## Helicobacter pylori mqo, Malate:quinone oxidoreductase [Q9ZMY5]

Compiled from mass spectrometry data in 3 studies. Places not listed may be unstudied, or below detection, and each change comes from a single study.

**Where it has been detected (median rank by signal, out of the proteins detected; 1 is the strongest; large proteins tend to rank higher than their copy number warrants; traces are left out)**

cultured cells — #160 of 1100 (3 studies, 110 to 170)

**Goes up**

shaving supernatant of live Helicobacter pylori strain J99 cells | trypsin shaving vs no trypsin, 10 min, unfixed cells | 4.9× (n=4)
shaving supernatant of live Helicobacter pylori strain J99 cells | trypsin shaving vs no trypsin, 20 min, unfixed cells | 5.4× (n=4)
shaving supernatant of live Helicobacter pylori strain J99 cells | trypsin shaving vs no trypsin, 30 min, unfixed cells | 7.4× (n=4)
shaving supernatant of live Helicobacter pylori strain J99 cells | trypsin shaving vs no trypsin, 10 min, PFA-fixed cells | 1.7× (n=4); this study has 2 more such comparisons